**Proteins of orthotopic ID8 ovarian tumours in mice (rows 1–309 of 929)**

ID8 is a spontaneously transformed mouse ovarian surface epithelial cell line that forms tumours in syngeneic mice and is widely used as a preclinical model of ovarian cancer. Here ID8 cells were grown as primary tumours at the ovary, and whole tumour tissue was digested and analysed by label-free proteomics.

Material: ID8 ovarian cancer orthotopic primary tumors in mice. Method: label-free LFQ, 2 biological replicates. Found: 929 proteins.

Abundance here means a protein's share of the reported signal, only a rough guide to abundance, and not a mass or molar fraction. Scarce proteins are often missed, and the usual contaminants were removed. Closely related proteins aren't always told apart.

Symbol	Accession	Description	Abundance (ppm)
H4c1	P62806	Histone H4	210000
Lgals1	P16045	Galectin-1	73000
Hist1h2af/H2ac25/H2ac12/…	Q8CGP5	Histone H2A type 1-F	66000
Prdx3	P20108	Thioredoxin-dependent peroxide reductase, mitochondrial	23000
H3c1/H3-3a/H3-5/…	P68433	Histone H3.1	19000
Sod1	P08228	Superoxide dismutase [Cu-Zn]	19000
Hspe1	Q64433	10 kDa heat shock protein, mitochondrial	17000
Hnrnpa2b1	O88569	Heterogeneous nuclear ribonucleoproteins A2/B1	16000
Hspa5	P20029	Endoplasmic reticulum chaperone BiP	16000
Cyb5a	P56395	Cytochrome b5	15000
P4hb	P09103	Protein disulfide-isomerase	15000
Dbi	P31786	Acyl-CoA-binding protein	13000
Aldh2	P47738	Aldehyde dehydrogenase, mitochondrial	12000
Gstm2	P15626	Glutathione S-transferase Mu 2	10000
Hsp90ab1	P11499	Heat shock protein HSP 90-beta	10000
Calr	P14211	Calreticulin	9600
Hnrnpu	Q8VEK3	Heterogeneous nuclear ribonucleoprotein U	9300
Gstm1	P10649	Glutathione S-transferase Mu 1	9200
Hnrnpd	Q60668	Heterogeneous nuclear ribonucleoprotein D0	8900
Myh9	Q8VDD5	Myosin-9	8100
Ywhaz	P63101	14-3-3 protein zeta/delta	7900
Hsp90b1	P08113	Endoplasmin	7500
Ncl	P09405	Nucleolin	7200
Cbx3	P23198	Chromobox protein homolog 3	7200
Hspa8	P63017	Heat shock cognate 71 kDa protein	7000
Hnrnph1	O35737	Heterogeneous nuclear ribonucleoprotein H	6800
Hspd1	P63038	60 kDa heat shock protein, mitochondrial	6500
Ybx1	P62960	Y-box-binding protein 1	6000
Rplp2	P99027	Large ribosomal subunit protein P2	5800
Aco2	Q99KI0	Aconitate hydratase, mitochondrial	5600
Erh	P84089	Enhancer of rudimentary homolog	5400
Dhx9	O70133	ATP-dependent RNA helicase A	5100
Aldoa	P05064	Fructose-bisphosphate aldolase A	5100
Hmgb1	P63158	High mobility group protein B1	5000
Hspa9	P38647	Stress-70 protein, mitochondrial	4900
Nme2	Q01768	Nucleoside diphosphate kinase B	4700
Rbmxl1	Q91VM5	RNA binding motif protein, X-linked-like-1	4600
Matr3	Q8K310	Matrin-3	4500
Snu13	Q9D0T1	NHP2-like protein 1	4300
Prkcsh	O08795	Glucosidase 2 subunit beta	4300
Acaa2	Q8BWT1	3-ketoacyl-CoA thiolase, mitochondrial	4300
Tmsb4x	P20065	Thymosin beta-4	4100
Set	Q9EQU5	Protein SET	4000
Elavl1	P70372	ELAV-like protein 1	3900
Oat	P29758	Ornithine aminotransferase, mitochondrial	3500
Nucb1	Q02819	Nucleobindin-1	3300
Hnrnpc	Q9Z204	Heterogeneous nuclear ribonucleoproteins C1/C2	3200
Srsf1	Q6PDM2	Serine/arginine-rich splicing factor 1	2900
Ptms	Q9D0J8	Parathymosin	2900
Cald1	Q8VCQ8	Caldesmon 1	2600
Eif4a3	Q91VC3	Eukaryotic initiation factor 4A-III	2600
Myl9	Q9CQ19	Myosin regulatory light polypeptide 9	2600
Pdia4	P08003	Protein disulfide-isomerase A4	2400
Myef2	Q8C854	Myelin expression factor 2	2300
Hnrnpul2	Q00PI9	Heterogeneous nuclear ribonucleoprotein U-like protein 2	2300
Fabp3	P11404	Fatty acid-binding protein, heart	2300
Fbl	P35550	rRNA 2'-O-methyltransferase fibrillarin	2300
Rab11b/Rab11a	P46638	Ras-related protein Rab-11B	2200
Ahnak	E9Q616	AHNAK nucleoprotein	2100
Naca	P70670	Nascent polypeptide-associated complex subunit alpha, muscle-specific form	2100
Srsf9	Q9D0B0	Serine/arginine-rich splicing factor 9	2000
Anxa4	P97429	Annexin A4	2000
Snrpa	Q62189	U1 small nuclear ribonucleoprotein A	2000
Ybx3	Q9JKB3	Y-box-binding protein 3	1900
Ddx39b	Q9Z1N5	Spliceosome RNA helicase Ddx39b	1900
Nfu1	Q9QZ23	NFU1 iron-sulfur cluster scaffold homolog, mitochondrial	1900
Echs1	Q8BH95	Enoyl-CoA hydratase, mitochondrial	1900
Pgrmc1	O55022	Membrane-associated progesterone receptor component 1	1900
Idh2	P54071	Isocitrate dehydrogenase [NADP], mitochondrial	1800
Chchd2	Q9D1L0	Coiled-coil-helix-coiled-coil-helix domain-containing protein 2	1700
Sorbs2	Q3UTJ2	Sorbin and SH3 domain-containing protein 2	1700
Eif4a1	P60843	Eukaryotic initiation factor 4A-I	1700
Pabpc1	P29341	Polyadenylate-binding protein 1	1600
Tmpo	Q61029	Lamina-associated polypeptide 2, isoforms beta/delta/epsilon/gamma	1600
Cox5b	P19536	Cytochrome c oxidase subunit 5B, mitochondrial	1600
Rbm8a	Q9CWZ3	RNA-binding protein 8A	1600
Rbbp4	Q60972	Histone-binding protein RBBP4	1600
Thrap3	Q569Z6	Thyroid hormone receptor-associated protein 3	1500
Alyref/Alyref2	O08583	THO complex subunit 4	1500
Tmed2	Q9R0Q3	Transmembrane emp24 domain-containing protein 2	1500
Canx	P35564	Calnexin	1500
Ran	P62827	GTP-binding nuclear protein Ran	1500
Rcn3	Q8BH97	Reticulocalbin-3	1500
Mcfd2	Q8K5B2	Multiple coagulation factor deficiency protein 2 homolog	1400
Fbln5	Q9WVH9	Fibulin-5	1400
Decr1	Q9CQ62	2,4-dienoyl-CoA reductase [(3E)-enoyl-CoA-producing], mitochondrial	1400
Oxct1	Q9D0K2	Succinyl-CoA:3-ketoacid coenzyme A transferase 1, mitochondrial	1300
Cstb	Q62426	Cystatin-B	1300
Sf3a1	Q8K4Z5	Splicing factor 3A subunit 1	1300
Srsf10	Q9R0U0	Serine/arginine-rich splicing factor 10	1300
Ywhag	P61982	14-3-3 protein gamma	1300
Acat1	Q8QZT1	Acetyl-CoA acetyltransferase, mitochondrial	1300
Eci1	P42125	Enoyl-CoA delta isomerase 1, mitochondrial	1300
Tra2a	Q6PFR5	Transformer-2 protein homolog alpha	1300
Hdac2	P70288	Histone deacetylase 2	1300
Snrpf	P62307	Small nuclear ribonucleoprotein F	1200
Txndc12	Q9CQU0	Thioredoxin domain-containing protein 12	1200
Gnb2	P62880	Guanine nucleotide-binding protein G(I)/G(S)/G(T) subunit beta-2	1200
Acadl	P51174	Long-chain specific acyl-CoA dehydrogenase, mitochondrial	1200
Ndufv3	Q3U422	NADH:ubiquinone oxidoreductase core subunit V3	1200
Ak3	Q9WTP7	GTP:AMP phosphotransferase AK3, mitochondrial	1200
Hibadh	Q99L13	3-hydroxyisobutyrate dehydrogenase, mitochondrial	1200
Ak2	Q9WTP6	Adenylate kinase 2, mitochondrial	1200
Aldh6a1	Q9EQ20	Methylmalonate-semialdehyde/malonate-semialdehyde dehydrogenase [acylating], mitochondrial	1200
Cttn	Q60598	Src substrate cortactin	1100
Hdgf	P51859	Hepatoma-derived growth factor	1100
Afg2a/Katnal2	Q3UMC0	ATPase family gene 2 protein homolog A	1100
Dcn	P28654	Decorin	1100
Tpp1	O89023	Tripeptidyl-peptidase 1	1100
Safb	D3YXK2	Scaffold attachment factor B1	1100
Cbx1	P83917	Chromobox protein homolog 1	1100
Acadm	P45952	Medium-chain specific acyl-CoA dehydrogenase, mitochondrial	1000
Hist2h2aa1/H2ac20	Q6GSS7	Histone H2A type 2-A	1000
Ctsb	P10605	Cathepsin B	1000
Sf3b2	Q3UJB0	Splicing factor 3B subunit 2	1000
Lonp1	Q8CGK3	Lon protease homolog, mitochondrial	1000
Ywhah	P68510	14-3-3 protein eta	1000
Macroh2a1	Q9QZQ8	Core histone macro-H2A.1	990
Ctbp1	O88712	C-terminal-binding protein 1	980
Prpf19	Q99KP6	Pre-mRNA-processing factor 19	970
Mrpl12	Q9DB15	Large ribosomal subunit protein bL12m	970
Fubp3	A2AJ72	Far upstream element (FUSE) binding protein 3	940
Psip1	Q99JF8	PC4 and SFRS1-interacting protein	920
Tpm4	Q6IRU2	Tropomyosin alpha-4 chain	910
Sf3a3	Q9D554	Splicing factor 3A subunit 3	910
Rcn2	Q8BP92	Reticulocalbin-2	900
Lrpap1	P55302	Alpha-2-macroglobulin receptor-associated protein	900
Kpnb1	P70168	Importin subunit beta-1	900
Timm8a1	Q9WVA2	Mitochondrial import inner membrane translocase subunit Tim8 A	890
Prdx5	P99029	Peroxiredoxin-5, mitochondrial	890
Flna	Q8BTM8	Filamin-A	880
Znf326	O88291	DBIRD complex subunit ZNF326	880
Skp1	Q9WTX5	S-phase kinase-associated protein 1	870
Actl6a	Q9Z2N8	Actin-like protein 6A	860
Gatd3	Q9D172	Glutamine amidotransferase-like class 1 domain-containing protein 3, mitochondrial	860
Espn	Q9ET47	Espin	850
Fkbp9	Q9Z247	Peptidyl-prolyl cis-trans isomerase FKBP9	840
Rab1b	Q9D1G1	Ras-related protein Rab-1B	830
Rcn1	Q05186	Reticulocalbin-1	830
Acot2	Q9QYR9	Acyl-coenzyme A thioesterase 2, mitochondrial	830
Sdf4	Q61112	45 kDa calcium-binding protein	820
Marcks	P26645	Myristoylated alanine-rich C-kinase substrate	810
Clpp	O88696	ATP-dependent Clp protease proteolytic subunit, mitochondrial	810
St13	Q99L47	Hsc70-interacting protein	810
Rpl23a	P62751	Large ribosomal subunit protein uL23	810
Emd	O08579	Emerin	790
Grpel1	Q99LP6	GrpE protein homolog 1, mitochondrial	740
Acadvl	P50544	Very long-chain specific acyl-CoA dehydrogenase, mitochondrial	740
Sorbs3	Q9R1Z8	Vinexin	730
Atp1b1	P14094	Sodium/potassium-transporting ATPase subunit beta-1	720
Gsta4	P24472	Glutathione S-transferase A4	720
Sucla2	Q9Z2I9	Succinate--CoA ligase [ADP-forming] subunit beta, mitochondrial	710
Ywhaq	P68254	14-3-3 protein theta	700
Nucks1	Q80XU3	Nuclear ubiquitous casein and cyclin-dependent kinase substrate 1	700
Ptgr3	Q8BGC4	Prostaglandin reductase-3	690
Ilf2	Q9CXY6	Interleukin enhancer-binding factor 2	680
Ubqln1	Q8R317	Ubiquilin-1	680
Tjp1	P39447	Tight junction protein 1	680
Abat	P61922	4-aminobutyrate aminotransferase, mitochondrial	680
Ptbp3	Q8BHD7	Polypyrimidine tract-binding protein 3	680
Snd1	Q78PY7	Staphylococcal nuclease domain-containing protein 1	660
Ring1/Rnf2	O35730	E3 ubiquitin-protein ligase RING1	660
Zyx	Q62523	Zyxin	660
Ruvbl2	Q9WTM5	RuvB-like 2	650
Txn2	P97493	Thioredoxin, mitochondrial	650
Stmn1/Stmn2	P54227	Stathmin	650
Rbpms	Q9WVB0	RNA-binding protein with multiple splicing	640
Fam136a	Q9CR98	Protein FAM136A	640
Palm	Q9Z0P4	Paralemmin-1	640
Mix23	Q8R3Q6	Protein MIX23	640
Pon3	Q62087	Serum paraoxonase/lactonase 3	630
Hpx	Q91X72	Hemopexin	620
Rpl12	P35979	Large ribosomal subunit protein uL11	620
Otub1	Q7TQI3	Ubiquitin thioesterase OTUB1	620
Ubtf	P25976	Nucleolar transcription factor 1	610
Rpl13	P47963	Large ribosomal subunit protein eL13	600
Jpt1	P97825	Jupiter microtubule associated homolog 1	600
P4ha1	Q60715	Prolyl 4-hydroxylase subunit alpha-1	600
Fdxr	Q61578	NADPH:adrenodoxin oxidoreductase, mitochondrial	580
Bcas2	Q9D287	Pre-mRNA-splicing factor SPF27	580
Dstn	Q9R0P5	Destrin	580
Pakap	O54931	PALM2-AKAP2 fusion protein	580
Bcat2	O35855	Branched-chain-amino-acid aminotransferase, mitochondrial	570
Selenom	Q8VHC3	Selenoprotein M	570
Sfn	O70456	14-3-3 protein sigma	560
Rnh1	Q91VI7	Ribonuclease inhibitor	550
Crk	Q64010	Adapter molecule crk	540
Sarnp	Q9D1J3	SAP domain-containing ribonucleoprotein	540
Eif4b	Q8BGD9	Eukaryotic translation initiation factor 4B	540
Ppp1ca	P62137	Serine/threonine-protein phosphatase PP1-alpha catalytic subunit	540
Ranbp1	P34022	Ran-specific GTPase-activating protein	520
Rad21	Q61550	Double-strand-break repair protein rad21 homolog	520
Cox6c	Q9CPQ1	Cytochrome c oxidase subunit 6C	520
Tax1bp3	Q9DBG9	Tax1-binding protein 3	520
Lasp1	Q61792	LIM and SH3 domain protein 1	510
Carhsp1	Q9CR86	Calcium-regulated heat stable protein 1	510
Fxn	O35943	Frataxin, mitochondrial	510
Atp5mk	Q78IK2	ATP synthase F(0) complex subunit k, mitochondrial	500
Itgb1	P09055	Integrin beta-1	500
Kgd4	Q9CQX8	Alpha-ketoglutarate dehydrogenase component 4	500
Hmg20a	Q9DC33	High mobility group protein 20A	490
G3bp2	P97379	Ras GTPase-activating protein-binding protein 2	490
Lsm8	Q6ZWM4	U6 snRNA-associated Sm-like protein LSm8	480
Rpl21	O09167	Large ribosomal subunit protein eL21	480
Smc3	Q9CW03	Structural maintenance of chromosomes protein 3	480
Pdcd6	P12815	Programmed cell death protein 6	480
Idh3b	Q91VA7	Isocitrate dehydrogenase	470
Nup37	Q9CWU9	Nucleoporin Nup37	470
Pacsin2	Q9WVE8	Protein kinase C and casein kinase substrate in neurons protein 2	470
Diablo	Q9JIQ3	Diablo IAP-binding mitochondrial protein	470
Ndufb11	O09111	NADH dehydrogenase [ubiquinone] 1 beta subcomplex subunit 11, mitochondrial	460
Creb1	Q01147	Cyclic AMP-responsive element-binding protein 1	460
Ppil1	Q9D0W5	Peptidyl-prolyl cis-trans isomerase-like 1	460
Dazap1	Q9JII5	DAZ-associated protein 1	450
Acot7	Q91V12	Cytosolic acyl coenzyme A thioester hydrolase	450
Nup85	Q8R480	Nuclear pore complex protein Nup85	450
Aldh9a1	Q9JLJ2	4-trimethylaminobutyraldehyde dehydrogenase	450
Ndufs4	Q9CXZ1	NADH dehydrogenase [ubiquinone] iron-sulfur protein 4, mitochondrial	450
Rae1	Q8C570	mRNA export factor	450
Mri1	Q9CQT1	Methylthioribose-1-phosphate isomerase	450
Sf1	Q64213	Splicing factor 1	450
Isca2	Q9DCB8	Iron-sulfur cluster assembly 2 homolog, mitochondrial	440
Bag3	Q9JLV1	BAG family molecular chaperone regulator 3	440
Rps19	Q9CZX8	Small ribosomal subunit protein eS19	440
Cpa3	P15089	Mast cell carboxypeptidase A	440
Dpy30	Q99LT0	Protein dpy-30 homolog	440
Fkbp3	Q62446	Peptidyl-prolyl cis-trans isomerase FKBP3	440
Srsf4	Q8VE97	Serine/arginine-rich splicing factor 4	440
Ctsz	Q9WUU7	Cathepsin Z	440
Mcpt4	P21812	Mast cell protease 4	430
Shmt2	Q9CZN7	Serine hydroxymethyltransferase, mitochondrial	430
Col5a1	O88207	Collagen alpha-1(V) chain	430
Kng1	O08677	Kininogen-1	420
Glrx5	Q80Y14	Glutaredoxin-related protein 5, mitochondrial	420
Cgn	P59242	Cingulin	410
Acp6	Q8BP40	Lysophosphatidic acid phosphatase type 6	410
Pc	Q05920	Pyruvate carboxylase, mitochondrial	400
Creld2	Q9CYA0	Protein disulfide isomerase Creld2	400
Clybl	Q8R4N0	Citramalyl-CoA lyase, mitochondrial	400
Prkar2a	P12367	cAMP-dependent protein kinase type II-alpha regulatory subunit	400
Rps18	P62270	Small ribosomal subunit protein uS13	390
Poldip2	Q91VA6	Polymerase delta-interacting protein 2	390
Eif4h	Q9WUK2	Eukaryotic translation initiation factor 4H	380
Camk2d	Q6PHZ2	Calcium/calmodulin-dependent protein kinase type II subunit delta	380
Smarce1	O54941	SWI/SNF-related matrix-associated actin-dependent regulator of chromatin subfamily E member 1	380
Api5	O35841	Apoptosis inhibitor 5	380
Sf3b5	Q923D4	Splicing factor 3B subunit 5	380
Mcpt2	P15119	Mast cell protease 2	380
Tmem11	Q8BK08	Transmembrane protein 11, mitochondrial	380
Sf3a2	Q62203	Splicing factor 3A subunit 2	370
Acadsb	Q9DBL1	Short/branched chain specific acyl-CoA dehydrogenase, mitochondrial	370
Cotl1	Q9CQI6	Coactosin-like protein	370
Pzp	Q61838	Pregnancy zone protein	370
Srrm2	Q8BTI8	Serine/arginine repetitive matrix protein 2	370
Ube2n	P61089	Ubiquitin-conjugating enzyme E2 N	370
Hsd17b10	O08756	3-hydroxyacyl-CoA dehydrogenase type-2	370
Dbn1	Q9QXS6	Drebrin	370
Fip1l1	Q9D824	Pre-mRNA 3'-end-processing factor FIP1	370
Tmx2	Q9D710	Thioredoxin-related transmembrane protein 2	360
Gamt	O35969	Guanidinoacetate N-methyltransferase	360
Ca3	P16015	Carbonic anhydrase 3	360
Mxra7	Q9CZH7	Matrix-remodeling-associated protein 7	360
Supt5h	O55201	Transcription elongation factor SPT5	350
Eif4a2	P10630	Eukaryotic initiation factor 4A-II	350
H2-D1	P01899	H-2 class I histocompatibility antigen, D-B alpha chain	350
Blvrb	Q923D2	Flavin reductase (NADPH)	350
Lsm2	O35900	U6 snRNA-associated Sm-like protein LSm2	350
Nfyc	P70353	Nuclear transcription factor Y subunit gamma	340
Sptan1	A3KGU5	Spectrin alpha chain, non-erythrocytic 1	340
Mesd	Q9ERE7	LRP chaperone MESD	340
Rps14	P62264	Small ribosomal subunit protein uS11	340
Bub3	Q9WVA3	Mitotic checkpoint protein BUB3	340
Nolc1	E9Q5C9	Nucleolar and coiled-body phosphoprotein 1	330
Polr2d	Q9D7M8	DNA-directed RNA polymerase II subunit RPB4	330
Hip1	Q8VD75	Huntingtin-interacting protein 1	330
Hnrnpll	Q921F4	Heterogeneous nuclear ribonucleoprotein L-like	330
Pdcd5	P56812	Programmed cell death protein 5	330
Pqbp1	Q91VJ5	Polyglutamine-binding protein 1	330
Selenbp1/Selenbp2	P17563	Methanethiol oxidase	330
Add1	Q9QYC0	Alpha-adducin	320
Dnajc8	Q6NZB0	DnaJ homolog subfamily C member 8	320
Rps10	P63325	Small ribosomal subunit protein eS10	320
Fmod	P50608	Fibromodulin	320
Snrpb2	Q9CQI7	U2 small nuclear ribonucleoprotein B''	320
Ces1c	P23953	Carboxylesterase 1C	320
Mvp	Q9EQK5	Major vault protein	320
Sec23ip	Q6NZC7	SEC23-interacting protein	320
Aaas	P58742	Aladin	310
Cct5	P80316	T-complex protein 1 subunit epsilon	310
Hsbp1	Q9CQZ1	Heat shock factor-binding protein 1	310
Cnn3	Q9DAW9	Calponin-3	310
Psmd4	O35226	26S proteasome non-ATPase regulatory subunit 4	310
Pdp1	Q3UV70	[Pyruvate dehydrogenase [acetyl-transferring]]-phosphatase 1, mitochondrial	310
Nipsnap2	O55126	Protein NipSnap homolog 2	300
Cma1	P21844	Chymase	300
Mrps10	Q80ZK0	Small ribosomal subunit protein uS10m	300
Sar1a/Sar1b	P36536	Small COPII coat GTPase SAR1A	300
Eci2	Q9WUR2	Enoyl-CoA delta isomerase 2	300
Capza1	P47753	F-actin-capping protein subunit alpha-1	300
Itga5	P11688	Integrin alpha-5	290
Rpl31	P62900	Large ribosomal subunit protein eL31	290
Lxn	P70202	Latexin	290
Rprd1b	Q9CSU0	Regulation of nuclear pre-mRNA domain-containing protein 1B	290
Gorasp2	Q99JX3	Golgi reassembly-stacking protein 2	290
Gcdh	Q60759	Glutaryl-CoA dehydrogenase, mitochondrial	290
Xrcc5	P27641	X-ray repair cross-complementing protein 5	280
Nudc	O35685	Nuclear migration protein nudC	280
Kat7	Q5SVQ0	Histone acetyltransferase KAT7	280
Pck2	Q8BH04	Phosphoenolpyruvate carboxykinase [GTP], mitochondrial	280

Core histones H4, H2A and H3 rank among the most abundant proteins, next to galectin-1, mitochondrial proteins such as Prdx3, Hspe1 and Aldh2, and ER chaperones including BiP, protein disulfide-isomerase, calreticulin and endoplasmin. Because host and tumour are both mouse, proteins from the surrounding stroma cannot be separated from those of the cancer cells.